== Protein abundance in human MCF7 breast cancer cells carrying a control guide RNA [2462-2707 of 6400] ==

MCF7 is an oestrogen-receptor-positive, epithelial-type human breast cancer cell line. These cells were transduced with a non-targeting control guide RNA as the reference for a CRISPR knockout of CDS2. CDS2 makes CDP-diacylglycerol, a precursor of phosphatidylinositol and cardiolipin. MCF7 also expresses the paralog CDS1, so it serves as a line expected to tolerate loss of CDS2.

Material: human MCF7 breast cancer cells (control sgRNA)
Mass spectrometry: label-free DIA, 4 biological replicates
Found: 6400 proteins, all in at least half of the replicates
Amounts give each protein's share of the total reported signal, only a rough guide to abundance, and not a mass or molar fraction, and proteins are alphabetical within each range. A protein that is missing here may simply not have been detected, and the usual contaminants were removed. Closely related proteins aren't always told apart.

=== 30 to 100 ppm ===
Mitochondrial potassium channel ATP-binding subunit (ABCB8) [Q9NUT2]
AF4/FMR2 family member 4 (AFF4) [Q9UHB7]
1-acyl-sn-glycerol-3-phosphate acyltransferase beta (AGPAT2) [O15120]
AMP deaminase 2 (AMPD2) [Q01433]
AP-1 complex subunit gamma-like 2 (AP1G2) [O75843]
AP-2 complex subunit alpha-2 (AP2A2) [O94973]
AP-3 complex subunit mu-1 (AP3M1) [Q9Y2T2]
AP-3 complex subunit sigma-1 (AP3S1) [Q92572]
Apolipoprotein D (APOD) [P05090]
Arginine and glutamate-rich protein 1 (ARGLU1) [Q9NWB6]
Rho GTPase-activating protein 17 (ARHGAP17) [Q68EM7]
Rho guanine nucleotide exchange factor 16 (ARHGEF16) [Q5VV41]
ADP-ribosylation factor-like protein 6-interacting protein 4 (ARL6IP4) [Q66PJ3]
Histone chaperone ASF1A (ASF1A) [Q9Y294]
Set1/Ash2 histone methyltransferase complex subunit ASH2 (ASH2L) [Q9UBL3]
Ubiquitin-like modifier-activating enzyme ATG7 (ATG7) [O95352]
V-type proton ATPase subunit E 1 (ATP6V1E1) [P36543]
Probable phospholipid-transporting ATPase IIA (ATP9A) [O75110]
Lipid droplet-regulating VLDL assembly factor AUP1 (AUP1) [Q9Y679]
BCAS3 microtubule associated cell migration factor (BCAS3) [Q9H6U6]
Ribosome biogenesis protein BMS1 homolog (BMS1) [Q14692]
Bystin (BYSL) [Q13895]
UPF0235 protein C15orf40 (C15orf40) [Q8WUR7]
Nuclear nucleic acid-binding protein C1D (C1D) [Q13901]
Calcium/calmodulin-dependent protein kinase type II subunit gamma (CAMK2G/CAMK2D) [Q13555]
Coiled-coil domain-containing protein 137 (CCDC137) [Q6PK04]
Coiled-coil domain-containing protein 90B, mitochondrial (CCDC90B) [Q9GZT6]
Coiled-coil domain-containing protein 93 (CCDC93) [Q567U6]
Cyclin-K (CCNK) [O75909]
Serine/threonine-protein kinase MRCK beta (CDC42BPB) [Q9Y5S2]
Parafibromin (CDC73) [Q6P1J9]
Cyclin-dependent kinase 5 (CDK5) [Q00535]
Phosphatidate cytidylyltransferase 2 (CDS2) [O95674]
Cofilin-2 (CFL2) [Q9Y281]
Calcium homeostasis endoplasmic reticulum protein (CHERP) [Q8IWX8]
Charged multivesicular body protein 1b (CHMP1B) [Q7LBR1]
CLIP-associating protein 2 (CLASP2) [O75122]
Cap-specific mRNA (nucleoside-2'-O-)-methyltransferase 1 (CMTR1) [Q8N1G2]
2',3'-cyclic-nucleotide 3'-phosphodiesterase (CNP) [P09543]
Conserved oligomeric Golgi complex subunit 5 (COG5) [Q9UP83]
Conserved oligomeric Golgi complex subunit 6 (COG6) [Q9Y2V7]
Conserved oligomeric Golgi complex subunit 8 (COG8) [Q96MW5]
Cytochrome c oxidase assembly protein COX20, mitochondrial (COX20) [Q5RI15]
Cleavage and polyadenylation specificity factor subunit 2 (CPSF2) [Q9P2I0]
Cleavage and polyadenylation specificity factor subunit 3 (CPSF3) [Q9UKF6]
Protein disulfide isomerase CRELD2 (CRELD2) [Q6UXH1]
Crooked neck-like protein 1 (CRNKL1) [Q9BZJ0]
Casein kinase I isoform delta (CSNK1D) [P48730]
Beta-catenin-like protein 1 (CTNNBL1) [Q8WYA6]
Cullin-4B (CUL4B) [Q13620]
D-2-hydroxyglutarate dehydrogenase, mitochondrial (D2HGDH) [Q8N465]
Death-associated protein 1 (DAP) [P51397]
Lariat debranching enzyme (DBR1) [Q9UK59]
DDB1- and CUL4-associated factor 13 (DCAF13) [Q9NV06]
Doublecortin domain-containing protein 2 (DCDC2) [Q9UHG0]
ATP-dependent RNA helicase DDX24 (DDX24) [Q9GZR7]
Probable ATP-dependent RNA helicase DDX52 (DDX52) [Q9Y2R4]
Deoxyhypusine synthase (DHPS) [P49366]
ATP-dependent RNA helicase DHX30 (DHX30) [Q7L2E3]
DnaJ homolog subfamily C member 11 (DNAJC11) [Q9NVH1]
Deoxynucleotidyltransferase terminal-interacting protein 2 (DNTTIP2) [Q5QJE6]
UDP-N-acetylglucosamine--dolichyl-phosphate N-acetylglucosaminephosphotransferase (DPAGT1) [Q9H3H5]
Developmentally-regulated GTP-binding protein 2 (DRG2) [P55039]
Dual specificity protein phosphatase 3 (DUSP3) [P51452]
Selenocysteine-specific elongation factor (EEFSEC) [P57772]
Translation initiation factor eIF2B subunit gamma (EIF2B3) [Q9NR50]
Protein enabled homolog (ENAH) [Q8N8S7]
Band 4.1-like protein 2 (EPB41L2) [O43491]
Epidermal growth factor receptor kinase substrate 8 (EPS8) [Q12929]
DNA repair endonuclease XPF (ERCC4) [Q92889]
Epithelial splicing regulatory protein 2 (ESRP2) [Q9H6T0]
Envoplakin (EVPL) [Q92817]
Exosome complex component 10 (EXOSC10) [Q01780]
Exosome complex component RRP40 (EXOSC3) [Q9NQT5]
Exosome complex component RRP41 (EXOSC4) [Q9NPD3]
FAS-associated death domain protein (FADD) [Q13158]
Acyl-CoA 6-desaturase (FADS2) [O95864]
Protein FAM177A1 (FAM177A1) [Q8N128]
Protein FAM3C (FAM3C) [Q92520]
F-box only protein 22 (FBXO22) [Q8NEZ5]
Peptidyl-prolyl cis-trans isomerase FKBP11 (FKBP11) [Q9NYL4]
Protein FMC1 homolog (FMC1) [Q96HJ9]
Tyrosine-protein kinase FRK (FRK) [P42685]
Protein furry homolog-like (FRYL) [O94915]
Glutamine amidotransferase-like class 1 domain-containing protein 1 (GATD1) [Q8NB37]
Glutamate--cysteine ligase catalytic subunit (GCLC) [P48506]
Glucose-induced degradation protein 8 homolog (GID8) [Q9NWU2]
GRB10-interacting GYF protein 2 (GIGYF2) [Q6Y7W6]
Glycolipid transfer protein (GLTP) [Q9NZD2]
Guanine nucleotide-binding protein subunit alpha-11 (GNA11) [P29992]
Nucleolar GTP-binding protein 2 (GNL2) [Q13823]
Golgin subfamily A member 5 (GOLGA5) [Q8TBA6]
Protein GOLM2 (GOLM2) [Q6P4E1]
GRIP1-associated protein 1 (GRIPAP1) [Q4V328]
Transcription initiation factor IIA subunit 2 (GTF2A2) [P52657]
Hydroxymethylglutaryl-CoA lyase, mitochondrial (HMGCL) [P35914]
Heat shock 70 kDa protein 4L (HSPA4L) [O95757]
Inositol monophosphatase 1 (IMPA1) [P29218]
Phosphatidylinositol 3,4,5-trisphosphate 5-phosphatase 2 (INPPL1) [O15357]
Immunity-related GTPase family Q protein (IRGQ) [Q8WZA9]
Insulin receptor substrate 1 (IRS1) [P35568]
Iron-sulfur cluster assembly 2 homolog, mitochondrial (ISCA2) [Q86U28]
Pre-mRNA-splicing factor ISY1 homolog (ISY1) [Q9ULR0]
Kinesin-like protein KIF11 (KIF11) [P52732]
Kinesin-like protein KIF2A (KIF2A) [O00139]
Kinesin light chain 2 (KLC2) [Q9H0B6]
Ragulator complex protein LAMTOR5 (LAMTOR5) [O43504]
La-related protein 4 (LARP4) [Q71RC2]
LIM domain and actin-binding protein 1 (LIMA1) [Q9UHB6]
Lipoma-preferred partner (LPP) [Q93052]
Protein LRATD2 (LRATD2) [Q96KN1]
Protein LSM14 homolog B (LSM14B) [Q9BX40]
U6 snRNA-associated Sm-like protein LSm3 (LSM3) [P62310]
Protein LZIC (LZIC) [Q8WZA0]
Protein MAK16 homolog (MAK16) [Q9BXY0]
Alpha-mannosidase 2 (MAN2A1) [Q16706]
Microtubule-associated protein RP/EB family member 3 (MAPRE3) [Q9UPY8]
Protein max (MAX) [P61244]
Methyl-CpG-binding domain protein 2 (MBD2) [Q9UBB5]
Methyl-CpG-binding domain protein 3 (MBD3) [O95983]
Muscleblind-like protein 1 (MBNL1) [Q9NR56]
Methyl-CpG-binding protein 2 (MECP2) [P51608]
Adenylyltransferase and sulfurtransferase MOCS3 (MOCS3) [O95396]
Mannose-6-phosphate isomerase (MPI) [P34949]
Double-strand break repair protein MRE11 (MRE11) [P49959]
Large ribosomal subunit protein uL1m (MRPL1) [Q9BYD6]
Large ribosomal subunit protein uL15m (MRPL15) [Q9P015]
Large ribosomal subunit protein bL34m (MRPL34) [Q9BQ48]
Large ribosomal subunit protein mL39 (MRPL39) [Q9NYK5]
Large ribosomal subunit protein mL63 (MRPL57) [Q9BQC6]
Large ribosomal subunit protein mL66 (MRPS18A) [Q9NVS2]
Monofunctional C1-tetrahydrofolate synthase, mitochondrial (MTHFD1L) [Q6UB35]
Unconventional myosin-Id (MYO1D) [O94832]
Unconventional myosin-Vc (MYO5C) [Q9NQX4]
N-alpha-acetyltransferase 25, NatB auxiliary subunit (NAA25) [Q14CX7]
Nicotinate phosphoribosyltransferase (NAPRT) [Q6XQN6]
NADH dehydrogenase [ubiquinone] iron-sulfur protein 4, mitochondrial (NDUFS4) [O43181]
NADH dehydrogenase [ubiquinone] iron-sulfur protein 8, mitochondrial (NDUFS8) [O00217]
Negative elongation factor A (NELFA) [Q9H3P2]
MKI67 FHA domain-interacting nucleolar phosphoprotein (NIFK) [Q9BYG3]
Nucleolar protein 3 (NOL3) [O60936]
Nitric oxide synthase-interacting protein (NOSIP) [Q9Y314]
Nuclear receptor-interacting protein 1 (NRIP1) [P48552]
5'(3')-deoxyribonucleotidase, cytosolic type (NT5C) [Q8TCD5]
N-terminal Xaa-Pro-Lys N-methyltransferase 1 (NTMT1) [Q9BV86]
Bis(5'-nucleosyl)-tetraphosphatase [asymmetrical] (NUDT2) [P50583]
Nucleoporin NUP188 (NUP188) [Q5SRE5]
Nuclear pore complex protein Nup50 (NUP50) [Q9UKX7]
Nuclear pore complex protein Nup88 (NUP88) [Q99567]
OCIA domain-containing protein 2 (OCIAD2) [Q56VL3]
UDP-N-acetylglucosamine--peptide N-acetylglucosaminyltransferase 110 kDa subunit (OGT) [O15294]
Origin recognition complex subunit 4 (ORC4) [O43929]
Oligosaccharyltransferase complex subunit OSTC (OSTC) [Q9NRP0]
Deubiquitinase OTUD6B (OTUD6B) [Q8N6M0]
Serine/threonine-protein kinase PAK 4 (PAK4) [O96013]
Astrocytic phosphoprotein PEA-15 (PEA15) [Q15121]
Proline-, glutamic acid- and leucine-rich protein 1 (PELP1) [Q8IZL8]
PHD finger protein 14 (PHF14) [O94880]
Phosphatidylinositol-binding clathrin assembly protein (PICALM) [Q13492]
5'-3' exonuclease PLD3 (PLD3) [Q8IV08]
Pleckstrin homology domain-containing family F member 2 (PLEKHF2) [Q9H8W4]
RNA-binding protein PNO1 (PNO1) [Q9NRX1]
DNA-directed RNA polymerase I subunit RPA34 (POLR1G) [O15446]
DNA-directed RNA polymerase II subunit RPB1 (POLR2A) [P24928]
Peptidyl-prolyl cis-trans isomerase-like 3 (PPIL3) [Q9H2H8]
Protein phosphatase 1B (PPM1B/PPM1A) [O75688]
Serine/threonine-protein phosphatase 1 regulatory subunit 10 (PPP1R10) [Q96QC0]
Protein kinase C iota type (PRKCI) [P41743]
Mitochondrial ribonuclease P catalytic subunit (PRORP) [O15091]
Serine/threonine-protein kinase PRP4 homolog (PRP4K) [Q13523]
Pre-mRNA-splicing factor 38A (PRPF38A) [Q8NAV1]
Protein PRRC2A (PRRC2A) [P48634]
Focal adhesion kinase 1 (PTK2) [Q05397]
Pseudouridine-5'-phosphatase (PUDP) [Q08623]
Pumilio homolog 1 (PUM1/PUM2) [Q14671]
Pumilio homolog 3 (PUM3) [Q15397]
Transcriptional regulator protein Pur-beta (PURB) [Q96QR8]
RNA-binding protein 15 (RBM15) [Q96T37]
Pre-mRNA-splicing factor RBM22 (RBM22) [Q9NW64]
Replication factor C subunit 5 (RFC5) [P40937]
E3 ubiquitin-protein ligase RNF213 (RNF213) [Q63HN8]
Rho-associated protein kinase 1 (ROCK1) [Q13464]
U3 small nucleolar RNA-interacting protein 2 (RRP9) [O43818]
RUS family member 1 (RUSF1) [Q96GQ5]
N-terminal kinase-like protein (SCYL1) [Q96KG9]
SCY1-like protein 2 (SCYL2) [Q6P3W7]
Septin-5 (SEPTIN5) [Q99719]
Serine incorporator 1 (SERINC1) [Q9NRX5]
Histone-lysine N-methyltransferase SETD7 (SETD7) [Q8WTS6]
Sideroflexin-2 (SFXN2) [Q96NB2]
Zinc transporter 7 (SLC30A7) [Q8NEW0]
SLC35A4 upstream open reading frame protein (SLC35A4) [L0R6Q1]
Solute carrier family 35 member F6 (SLC35F6) [Q8N357]
Glucose-6-phosphate exchanger SLC37A1 (SLC37A1) [P57057]
Zinc transporter ZIP1 (SLC39A1) [Q9NY26]
Sodium-dependent multivitamin transporter (SLC5A6) [Q9Y289]
Sphingomyelin phosphodiesterase 4 (SMPD4) [Q9NXE4]
Small nuclear ribonucleoprotein E (SNRPE) [P62304]
Protein spinster homolog 1 (SPNS1) [Q9H2V7]
Steroid receptor RNA activator 1 (SRA1) [Q9HD15]
Sulfiredoxin-1 (SRXN1) [Q9BYN0]
Signal transducing adapter molecule 1 (STAM) [Q92783]
Metalloreductase STEAP3 (STEAP3) [Q658P3]
Striatin (STRN) [O43815]
Striatin-3 (STRN3) [Q13033]
Sulfotransferase 1A1 (SULT1A1) [P50225]
Surfeit locus protein 1 (SURF1) [Q15526]
E3 ubiquitin-protein ligase synoviolin (SYVN1) [Q86TM6]
TBC1 domain family member 9 (TBC1D9) [Q6ZT07]
F-box-like/WD repeat-containing protein TBL1XR1 (TBL1XR1) [Q9BZK7]
Ribosome quality control complex subunit TCF25 (TCF25) [Q9BQ70]
Mitochondrial import inner membrane translocase subunit Tim10 (TIMM10) [P62072]
TIP41-like protein (TIPRL) [O75663]
Transducin-like enhancer protein 1 (TLE1) [Q04724]
Transmembrane protein 131 (TMEM131) [Q92545]
Transmembrane protein 245 (TMEM245) [Q9H330]
Transmembrane protein 87A (TMEM87A) [Q8NBN3]
Thymosin beta-10 (TMSB10) [P63313]
Transportin-3 (TNPO3) [Q9Y5L0]
TP53-binding protein 1 (TP53BP1) [Q12888]
Tripeptidyl-peptidase 2 (TPP2) [P29144]
tRNA (guanine(26)-N(2))-dimethyltransferase (TRMT1) [Q9NXH9]
Tetraspanin-15 (TSPAN15) [O95858]
Testis-specific Y-encoded-like protein 1 (TSPYL1) [Q9H0U9]
Thiosulfate:glutathione sulfurtransferase (TSTD1) [Q8NFU3]
Twinfilin-2 (TWF2) [Q6IBS0]
Thioredoxin reductase 2, mitochondrial (TXNRD2) [Q9NNW7]
Uveal autoantigen with coiled-coil domains and ankyrin repeats (UACA) [Q9BZF9]
Ubiquitin-conjugating enzyme E2 R2 (UBE2R2) [Q712K3]
Putative E3 ubiquitin-protein ligase UBR7 (UBR7) [Q8N806]
Ubiquinol-cytochrome c reductase complex assembly factor 1 (UQCC1) [Q9NVA1]
Ubiquinol-cytochrome c reductase complex assembly factor 5 (UQCC5) [Q8WVI0]
Ubiquitin carboxyl-terminal hydrolase 15 (USP15) [Q9Y4E8]
Vacuolar ATPase assembly protein VMA22 (VMA22) [Q96NT0]
Vacuolar protein sorting-associated protein 16 homolog (VPS16) [Q9H269]
Vacuolar protein sorting-associated protein 33B (VPS33B) [Q9H267]
WASH complex subunit 2A (WASHC2A/WASHC2C) [Q641Q2]
Xaa-Pro aminopeptidase 1 (XPNPEP1) [Q9NQW7]
Tyrosine--tRNA ligase, mitochondrial (YARS2) [Q9Y2Z4]
YTH domain-containing family protein 1 (YTHDF1) [Q9BYJ9]
Zinc finger CCCH domain-containing protein 11A (ZC3H11A) [O75152]
Zinc finger CCCH-type antiviral protein 1 (ZC3HAV1) [Q7Z2W4]
Zinc finger CCHC domain-containing protein 8 (ZCCHC8) [Q6NZY4]
Zinc finger protein 217 (ZNF217) [O75362]
Zinc finger protein 638 (ZNF638) [Q14966]
Zinc finger Ran-binding domain-containing protein 2 (ZRANB2) [O95218]